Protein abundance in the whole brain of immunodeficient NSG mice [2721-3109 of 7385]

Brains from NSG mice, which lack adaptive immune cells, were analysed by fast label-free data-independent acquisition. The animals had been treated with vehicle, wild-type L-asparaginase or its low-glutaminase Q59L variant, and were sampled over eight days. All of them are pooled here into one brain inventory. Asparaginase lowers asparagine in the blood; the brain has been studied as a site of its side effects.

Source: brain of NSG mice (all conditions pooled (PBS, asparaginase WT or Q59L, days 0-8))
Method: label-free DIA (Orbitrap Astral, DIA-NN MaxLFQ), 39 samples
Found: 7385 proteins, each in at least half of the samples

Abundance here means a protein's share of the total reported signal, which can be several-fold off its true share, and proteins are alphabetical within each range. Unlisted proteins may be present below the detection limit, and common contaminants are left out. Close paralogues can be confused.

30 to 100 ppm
RIKEN cDNA 2410002F23 gene (2410002F23Rik)
ATP-dependent translocase ABCB1 (Abcb1a)
Mitochondrial potassium channel ATP-binding subunit (Abcb8)
ATP-binding cassette sub-family F member 3 (Abcf3)
Ankyrin repeat- and BTB/POZ domain-containing protein 3 (Abtb3)
Acetyl-CoA carboxylase 1 (Acaca)
Peroxisomal succinyl-coenzyme A thioesterase (Acot4)
Actin-like protein 6B (Actl6b)
Adenylate cyclase type 9 (Adcy9)
Adhesion G protein-coupled receptor B3 (Adgrb3)
Adipose-secreted signaling protein (Adissp)
Alpha-2-HS-glycoprotein (Ahsg)
RAC-gamma serine/threonine-protein kinase (Akt3)
Rabankyrin-5 (Ankfy1)
Ankyrin repeat domain 29 (Ankrd29)
Ankyrin repeat domain 34A (Ankrd34a)
AP-1 complex subunit sigma-2 (Ap1s2)
Apolipoprotein C-I (Apoc1)
ADP-ribosylation factor GTPase-activating protein 2 (Arfgap2)
Arfaptin-1 (Arfip1)
Rho GTPase-activating protein 23 (Arhgap23)
Rho GTPase-activating protein 39 (Arhgap39)
Rho guanine nucleotide exchange factor 11 (Arhgef11)
Rho guanine nucleotide exchange factor 12 (Arhgef12)
ADP-ribosylation factor-like protein 15 (Arl15)
Armadillo-like helical domain-containing protein 3 (Armh3)
Asparagine synthetase [glutamine-hydrolyzing] (Asns)
Ataxin-2 (Atxn2)
BRISC and BRCA1-A complex member 1 (Babam1)
BAG family molecular chaperone regulator 2 (Bag2)
BAG family molecular chaperone regulator 3 (Bag3)
Branched-chain-amino-acid aminotransferase, mitochondrial (Bcat2)
BTB/POZ domain-containing protein 8 (Btbd8)
Carbonic anhydrase 14 (Ca14)
Voltage-dependent P/Q-type calcium channel subunit alpha-1A (Cacna1a)
Voltage-dependent R-type calcium channel subunit alpha-1E (Cacna1e)
Voltage-dependent L-type calcium channel subunit beta-3 (Cacnb3)
Voltage-dependent calcium channel gamma-2 subunit (Cacng2)
Calcium-dependent secretion activator 2 (Cadps2)
Calcium/calmodulin-dependent protein kinase type 1D (Camk1d)
Calpain-1 catalytic subunit (Capn1)
Histone-arginine methyltransferase CARM1 (Carm1)
Calpastatin (Cast)
Chromobox protein homolog 5 (Cbx5)
Coiled-coil and C2 domain-containing protein 1B (Cc2d1b)
Cell division cycle and apoptosis regulator protein 1 (Ccar1)
Coiled-coil domain-containing protein 92 (Ccdc92)
Cyclin-dependent kinase-like 5 (Cdkl5)
Cilia- and flagella-associated protein 418 (Cfap418)
Secretogranin-1 (Chgb)
Charged multivesicular body protein 7 (Chmp7)
Muscarinic acetylcholine receptor M1 (Chrm1)
Claudin domain-containing protein 1 (Cldnd1)
Clustered mitochondria protein homolog (Cluh)
Cytochrome c oxidase assembly factor 7 (Coa7)
COMM domain-containing protein 5 (Commd5)
Ubiquinone biosynthesis monooxygenase COQ6, mitochondrial (Coq6)
Carboxypeptidase M (Cpm)
Palmitoyl thioesterase CPT1C (Cpt1c)
Rootletin (Crocc)
Cartilage acidic protein 1 (Crtac1)
Cysteine sulfinic acid decarboxylase (Csad)
Beta-catenin-like protein 1 (Ctnnbl1)
Cullin-4B (Cul4b)
Disheveled-associated activator of morphogenesis 2 (Daam2)
Disabled homolog 1 (Dab1)
Dystroglycan 1 (Dag1)
Probable ATP-dependent RNA helicase DDX46 (Ddx46)
DENN domain-containing protein 1A (Dennd1a)
Diacylglycerol kinase gamma (Dgkg)
Diacylglycerol kinase iota (Dgki)
Disco-interacting protein 2 homolog A (Dip2a)
DIS3-like exonuclease 2 (Dis3l2)
DnaJ homolog subfamily B member 6 (Dnajb6)
Dedicator of cytokinesis protein 3 (Dock3)
Thymidylate kinase (Dtymk)
Dual specificity tyrosine-phosphorylation-regulated kinase 1A (Dyrk1a)
Proteasome adapter and scaffold protein ECM29 (Ecpas)
Enhancer of mRNA-decapping protein 3 (Edc3)
Enhancer of mRNA-decapping protein 4 (Edc4)
Endothelial differentiation-related factor 1 (Edf1)
Translation initiation factor eIF2B subunit gamma (Eif2b3)
Translation initiation factor eIF2B subunit epsilon (Eif2b5)
Elongator complex protein 1 (Elp1)
Elongator complex protein 2 (Elp2)
Ectonucleotide pyrophosphatase/phosphodiesterase family member 5 (Enpp5)
Epidermal growth factor receptor kinase substrate 8-like protein 2 (Eps8l2)
ERO1-like protein alpha (Ero1a)
Ecotropic viral integration site 5 like (Evi5l)
Constitutive coactivator of PPAR-gamma-like protein 2 (Fam120c)
Protein FAM168A (Fam168a)
Protein FAM241B (Fam241b)
RNA 2'-O-methyltransferase FBLL1 (Fbll1)
F-box only protein 3 (Fbxo3)
Filamin-B (Flnb)
Protein farnesyltransferase/geranylgeranyltransferase type-1 subunit alpha (Fnta)
FERM domain-containing protein 8 (Frmd8)
Far upstream element (FUSE) binding protein 3 (Fubp3)
Ras GTPase-activating protein-binding protein 1 (G3bp1)
Gamma-aminobutyric acid receptor subunit beta-2 (Gabrb2)
Galactocerebrosidase (Galc)
Neutral alpha-glucosidase C (Ganc)
Granule associated Rac and RHOG effector 1 (Garre1)
Glycine amidinotransferase, mitochondrial (Gatm)
Lysosomal acid glucosylceramidase (Gba1)
Lysophospholipase D GDPD1 (Gdpd1)
Golgi to ER traffic protein 4 homolog (Get4)
Glucose-fructose oxidoreductase domain-containing protein 1 (Gfod1)
PDZ domain-containing protein GIPC1 (Gipc1)
Glucocorticoid-induced transcript 1 protein (Glcci1)
GDP-mannose 4,6 dehydratase (Gmds)
Guanine nucleotide-binding protein G(I)/G(S)/G(O) subunit gamma-10 (Gng10)
Golgin subfamily A member 3 (Golga3)
Golgin subfamily A member 7B (GOLGA7B)
Golgin B1 (Golgb1)
Glypican-1 (Gpc1)
Metabotropic glutamate receptor 7 (Grm7)
Guanylate cyclase soluble subunit alpha-1 (Gucy1a1)
Glycogen [starch] synthase, muscle (Gys1)
Huntingtin-associated protein 1 (Hap1)
Holocytochrome c-type synthase (Hccs)
5'-deoxynucleotidase HDDC2 (Hddc2)
Haloacid dehalogenase-like hydrolase domain-containing 5 (Hdhd5)
E3 ubiquitin-protein ligase HECTD3 (Hectd3)
HECT domain E3 ubiquitin protein ligase 4 (Hectd4)
Beta-hexosaminidase subunit alpha (Hexa)
Protein-cysteine N-palmitoyltransferase HHAT-like protein (Hhatl)
Protein Hikeshi (Hikeshi)
Huntingtin-interacting protein 1 (Hip1)
Signal peptide peptidase (Hm13)
Hemicentin-1 (Hmcn1)
Homer protein homolog 3 (Homer3)
Heat shock 70 kDa protein 12B (Hspa12b)
Heat shock 70 kDa protein 13 (Hspa13)
Hsp70-binding protein 1 (Hspbp1)
17S U2 SnRNP complex component HTATSF1 (Htatsf1)
Isoamyl acetate-hydrolyzing esterase 1 homolog (Iah1)
Intraflagellar transport protein 22 homolog (Ift22)
Immunoglobulin superfamily member 21 (Igsf21)
Protein Red (Ik)
Phosphatidylinositide phosphatase SAC2 (Inpp5f)
Phosphatidylinositol 4,5-bisphosphate 5-phosphatase A (Inpp5j)
Importin-9 (Ipo9)
Isochorismatase domain-containing protein 1 (Isoc1)
Inter-alpha-trypsin inhibitor heavy chain H5 (Itih5)
Intersectin-2 (Itsn2)
Kazrin (Kazn)
Voltage-gated potassium channel subunit beta-3 (Kcnab3)
ATP-sensitive inward rectifier potassium channel 10 (Kcnj10)
Lysine-specific histone demethylase 1A (Kdm1a)
3-ketodihydrosphingosine reductase (Kdsr)
KH domain-containing, RNA-binding, signal transduction-associated protein 3 (Khdrbs3)
Kinesin-like protein KIF1C (Kif1c)
Kinesin-like protein KIF3B (Kif3b)
Kinesin-associated protein 3 (Kifap3)
Importin subunit alpha-3 (Kpna4)
Laminin subunit alpha-2 (Lama2)
Laminin subunit alpha-5 (Lama5)
Lysosome-associated membrane glycoprotein 2 (Lamp2)
Lysosome-associated membrane glycoprotein 5 (Lamp5)
Ragulator complex protein LAMTOR3 (Lamtor3)
Leucine-rich repeat-containing protein 7 (Lrrc7)
Protein LSM12 (Lsm12)
Putative RNA-binding protein Luc7-like 1 (Luc7l)
LysM and putative peptidoglycan-binding domain-containing protein 1 (Lysmd1)
Leucine zipper putative tumor suppressor 3 (Lzts3)
Membrane-associated guanylate kinase, WW and PDZ domain-containing protein 1 (Magi1)
Protein mago nashi homolog 2 (Magohb)
Dual specificity mitogen-activated protein kinase kinase 7 (Map2k7)
Serine/threonine-protein kinase MARK1 (Mark1)
Methionine adenosyltransferase 2 subunit beta (Mat2b)
Acyl-coenzyme A thioesterase MBLAC2 (Mblac2)
Cell surface glycoprotein MUC18 (Mcam)
Methylmalonyl-CoA epimerase, mitochondrial (Mcee)
Methionine aminopeptidase 1 (Metap1)
Methionine aminopeptidase 2 (Metap2)
Melanoma inhibitory activity protein 2 (Mia2)
Transport and Golgi organization protein 1 homolog (Mia3)
Mitoguardin 2 (Miga2)
Ubiquitin carboxyl-terminal hydrolase MINDY-1 (Mindy1)
Malectin (Mlec)
Corrinoid adenosyltransferase MMAB (Mmab)
Myosin phosphatase Rho-interacting protein (Mprip)
Large ribosomal subunit protein uL22m (Mrpl22)
Large ribosomal subunit protein uL24m (Mrpl24)
Large ribosomal subunit protein bL27m (Mrpl27)
Large ribosomal subunit protein mL39 (Mrpl39)
Large ribosomal subunit protein mL62 (Mrpl58)
Small ribosomal subunit protein mS22 (Mrps22)
Small ribosomal subunit protein mS23 (Mrps23)
Small ribosomal subunit protein uS3m (Mrps24)
Small ribosomal subunit protein mS27 (Mrps27)
Small ribosomal subunit protein uS5m (Mrps5)
Phosphatidylinositol-3,5-bisphosphate 3-phosphatase MTMR2 (Mtmr2)
Myeloid-associated differentiation marker (Myadm)
c-Myc-binding protein (Mycbp)
Unconventional myosin-Ib (Myo1b)
Nuclear cap-binding protein subunit 1 (Ncbp1)
Nicastrin (Ncstn)
Na(+)/H(+) exchange regulatory cofactor NHE-RF2 (Nherf2)
Nischarin (Nisch)
Deaminated glutathione amidase (Nit1)
NLR family member X1 (Nlrx1)
Nostrin (Nostrin)
Neuronal pentraxin receptor (Nptxr)
Nuclear receptor-binding protein (Nrbp1)
5'(3')-deoxyribonucleotidase, mitochondrial (Nt5m)
NT-3 growth factor receptor (Ntrk3)
Diphosphoinositol polyphosphate phosphohydrolase 3-alpha (Nudt10/Nudt11)
Nuclear mitotic apparatus protein 1 (Numa1)
Nuclear pore complex protein Nup155 (Nup155)
Nuclear pore complex protein Nup88 (Nup88)
NACHT and WD repeat domain-containing protein 2 (Nwd2)
OCIA domain-containing protein 2 (Ociad2)
Occludin (Ocln)
Inositol polyphosphate 5-phosphatase OCRL (Ocrl)
Protein OS-9 (Os9)
Oxysterol-binding protein 2 (Osbp2)
Oxysterol-binding protein-related protein 11 (Osbpl11)
Oxysterol-binding protein-related protein 6 (Osbpl6)
Protein OSCP1 (Oscp1)
Deubiquitinase OTUD6B (Otud6b)
Mitochondrial inner membrane protein OXA1L (Oxa1l)
Polyadenylate-binding protein (Pabpc4)
Platelet-activating factor acetylhydrolase IB subunit alpha1 (Pafah1b3)
Mitochondrial import inner membrane translocase subunit TIM16 (Pam16)
Peroxisomal N(1)-acetyl-spermine/spermidine oxidase (Paox)
Pre-B-cell leukemia transcription factor-interacting protein 1 (Pbxip1)
Poly(rC)-binding protein 3 (Pcbp3)
Choline-phosphate cytidylyltransferase A (Pcyt1a)
cAMP and cAMP-inhibited cGMP 3',5'-cyclic phosphodiesterase 10A (Pde10a)
Phosphopentomutase (Pgm2)
Phosphorylase b kinase regulatory subunit beta (Phkb)
Phosphatidylinositol transfer protein beta isoform (Pitpnb)
Membrane-associated phosphatidylinositol transfer protein 2 (Pitpnm2)
Platelet-activating factor acetylhydrolase (Pla2g7)
Putative phospholipase B-like 2 (Plbd2)
1-phosphatidylinositol 4,5-bisphosphate phosphodiesterase eta-2 (Plch2)
Pleckstrin homology domain-containing family A member 6 (Plekha6)
Phospholipid phosphatase-related protein type 4 (Plppr4)
Polyribonucleotide nucleotidyltransferase 1, mitochondrial (Pnpt1)
Polymerase delta-interacting protein 2 (Poldip2)
Protein O-linked-mannose beta-1,4-N-acetylglucosaminyltransferase 2 (Pomgnt2)
Liprin-alpha-2 (Ppfia2)
Protein phosphatase 1 regulatory subunit 21 (Ppp1r21)
Protein phosphatase 1 regulatory subunit 3F (Ppp1r3f)
Serine/threonine-protein phosphatase 2A 56 kDa regulatory subunit gamma isoform (Ppp2r5c)
Serine/threonine-protein phosphatase 6 regulatory subunit 2 (Ppp6r2)
5'-AMP-activated protein kinase catalytic subunit alpha-1 (Prkaa1)
Protein arginine N-methyltransferase 8 (Prmt8)
Proline dehydrogenase 1, mitochondrial (Prodh)
Ribose-phosphate pyrophosphokinase 1 (Prps1)
Proteasome subunit beta type-8 (Psmb8)
Tyrosine-protein phosphatase non-receptor type 5 (Ptpn5)
Receptor-type tyrosine-protein phosphatase gamma (Ptprg)
Receptor-type tyrosine-protein phosphatase N2 (Ptprn2)
Partner of Y14 and mago (Pym1)
Glutamyl-tRNA(Gln) amidotransferase subunit A, mitochondrial (Qrsl1)
Ras-related protein Rab-24 (Rab24)
Ras-related protein Rab-31 (Rab31)
Ras-related protein Rab-9B (Rab9b)
Rab9 effector protein with kelch motifs (Rabepk)
Geranylgeranyl transferase type-2 subunit beta (Rabggtb)
RNA-binding protein Raly (Raly)
Ran-binding protein 3 (Ranbp3)
Probable arginine--tRNA ligase, mitochondrial (Rars2)
Ras-specific guanine nucleotide-releasing factor 2 (Rasgrf2)
Histone-binding protein RBBP4 (Rbbp4)
RNA-binding protein 12 (Rbm12)
Splicing factor 45 (Rbm17)
RNA-binding protein 25 (Rbm25)
Rabenosyn-5 (Rbsn)
Regulator of chromosome condensation (Rcc1)
Receptor expression-enhancing protein 2 (Reep2)
Raftlin-2 (Rftn2)
Regulator of G-protein signaling 14 (Rgs14)
Regulator of G-protein signaling 17 (Rgs17)
Regulator of G-protein signaling 3 (Rgs3)
Regulator of G-protein signaling 7-binding protein (Rgs7bp)
Mitochondrial Rho GTPase 2 (Rhot2)
Required for meiotic nuclear division protein 1 homolog (Rmnd1)
RNA-binding protein Ro60 (RO60)
Protein XRP2 (Rp2)
Ribosomal protein S6 kinase alpha-3 (Rps6ka3)
Ras-related protein R-Ras (Rras)
Ras-related protein R-Ras2 (Rras2)
Retrotransposon-like protein 1 (Rtl1)
RUN domain-containing protein 3A (Rundc3a)
RUS family member 1 (Rusf1)
Sodium channel regulatory subunit beta-3 (Scn3b)
Succinate dehydrogenase assembly factor 4, mitochondrial (Sdhaf4)
Protein transport protein Sec61 subunit alpha isoform 1 (Sec61a1)
Semaphorin-4A (Sema4a)
Septin-2 (Septin2)
Antithrombin-III (Serpinc1)
Seizure 6-like protein (Sez6l)
Splicing factor 3A subunit 2 (Sf3a2)
Splicing factor 3B subunit 6 (Sf3b6)
Sideroflexin-4 (Sfxn4)
Paired amphipathic helix protein Sin3a (Sin3a)
Signal-induced proliferation-associated 1-like protein 1 (Sipa1l1)
Mitochondrial outer membrane protein SLC25A46 (Slc25a46)
Electroneutral sodium bicarbonate exchanger 1 (Slc4a8)
Cationic amino acid transporter 2 (Slc7a2)
SWI/SNF-related matrix-associated actin-dependent regulator of chromatin subfamily A member 2 (Smarca2)
SWI/SNF-related matrix-associated actin-dependent regulator of chromatin subfamily A member 4 (Smarca4)
Structural maintenance of chromosomes protein 1A (Smc1a)
Sphingomyelin phosphodiesterase (Smpd1)
WD40 repeat-containing protein SMU1 (Smu1)
SNARE-associated protein Snapin (Snapin)
Vacuolar-sorting protein SNF8 (Snf8)
Sorting nexin-15 (Snx15)
Sorting nexin-16 (Snx16)
Sorting nexin-30 (Snx30)
SPARC (Sparc)
Signal peptidase complex subunit 1 (Spcs1)
Cytospin-B (Specc1)
Protein spire homolog 1 (Spire1)
Testican-2 (Spock2)
Spectrin alpha chain, erythrocytic 1 (Spta1)
Serine palmitoyltransferase 2 (Sptlc2)
Signal recognition particle subunit SRP72 (Srp72)
Serine/arginine-rich splicing factor 2 (Srsf2)
Serine/arginine-rich splicing factor 5 (Srsf5)
FACT complex subunit SSRP1 (Ssrp1)
Stromal interaction molecule 1 (Stim1)
Stathmin-3 (Stmn3)
Striatin-3 (Strn3)
Syntaxin-12 (Stx12)
Synaptic vesicle glycoprotein 2C (Sv2c)
Transforming acidic coiled-coil-containing protein 1 (Tacc1)
Phosphatidate cytidylyltransferase, mitochondrial (Tamm41)
Protein TANC2 (Tanc2)
Serine/threonine-protein kinase TAO1 (Taok1)
Protein TASOR 2 (Tasor2)
TBC1 domain family member 10A (Tbc1d10a)
TBC1 domain family member 17 (Tbc1d17)
Tubulin-specific chaperone D (Tbcd)
Ribosome quality control complex subunit TCF25 (Tcf25)
L-threonine aldolase (Tha1)
Triokinase/FMN cyclase (Tkfc)
Transmembrane 9 superfamily member 1 (Tm9sf1)
Tomoregulin-1 (Tmeff1)
Voltage-gated monoatomic cation channel TMEM109 (Tmem109)
Transmembrane protein 62 (Tmem62)
Mechanosensitive cation channel TMEM63B (Tmem63b)
Thymosin beta (Tmsb15b1)
Tensin-1 (Tns1)
Tensin-3 (Tns3)
DNA topoisomerase 2-beta (Top2b)
TP53-binding protein 1 (Tp53bp1)
Tumor protein D53 (Tpd52l1)
Transformer-2 protein homolog alpha (Tra2a)
Trafficking protein particle complex subunit 10 (Trappc10)
Trafficking protein particle complex subunit 11 (Trappc11)
Trafficking protein particle complex subunit 5 (Trappc5)
Trafficking protein particle complex 8 (Trappc8)
Trafficking protein particle complex subunit 9 (Trappc9)
Tripartite motif-containing protein 46 (Trim46)
Thioredoxin domain-containing protein 12 (Txndc12)
U2 snRNP-associated SURP motif-containing protein (U2surp)
UDP-N-acetylhexosamine pyrophosphorylase (Uap1)
UDP-N-acetylhexosamine pyrophosphorylase-like protein 1 (Uap1l1)
Ubiquitin-associated domain-containing protein 1 (Ubac1)
Ubiquitin-conjugating enzyme E2 B (Ube2b)
Ubiquitin-conjugating enzyme E2 J1 (Ube2j1)
Ubiquitin-conjugating enzyme E2 R2 (Ube2r2)
Ubiquitin-protein ligase E3C (Ube3c)
Ubiquitin-like protein 3 (Ubl3)
Ubiquitin-like domain-containing CTD phosphatase 1 (Ublcp1)
Uridine-cytidine kinase 1 (Uck1)
E3 UFM1-protein ligase 1 (Ufl1)
Upstream stimulatory factor 2 (Usf2)
Ubiquitin carboxyl-terminal hydrolase 47 (Usp47)
Vacuolar protein sorting-associated protein 18 homolog (Vps18)
Vacuolar protein sorting-associated protein 33B (Vps33b)
VPS35 endosomal protein-sorting factor-like (Vps35l)
Vacuolar protein-sorting-associated protein 36 (Vps36)
Vacuolar protein sorting-associated protein 4A (Vps4a)
WASH complex subunit 2 (Washc2)
Ribosome biogenesis protein WDR12 (Wdr12)
WD repeat-containing protein 26 (Wdr26)
WD repeat-containing protein 82 (Wdr82)
Wolframin (Wfs1)
Serine/threonine-protein kinase WNK2 (Wnk2)
X-ray repair cross-complementing protein 6 (Xrcc6)
YTH domain-containing family protein 3 (Ythdf3)
Zinc finger FYVE domain-containing protein 1 (Zfyve1)
Zinc finger protein 638 (Znf638)